Phosphoenolpyruvate synthase/pyruvate phosphate dikinase (BT_1972) in Bacteroides thetaiotaomicron

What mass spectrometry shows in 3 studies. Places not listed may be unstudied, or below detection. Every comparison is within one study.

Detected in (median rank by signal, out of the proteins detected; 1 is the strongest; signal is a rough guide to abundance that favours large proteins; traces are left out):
cultured cells; #1200 of 2000 (3 studies, 780 to 1300)
cultured cells (Bacteroides thetaiotaomicron with Agathobacter rectalis); #1300 of 2000 (1 study)

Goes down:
rokA (glucokinase) deletion vs wild type, in whole cells of Bacteroides thetaiotaomicron VPI-5482: 1.6× (n=5)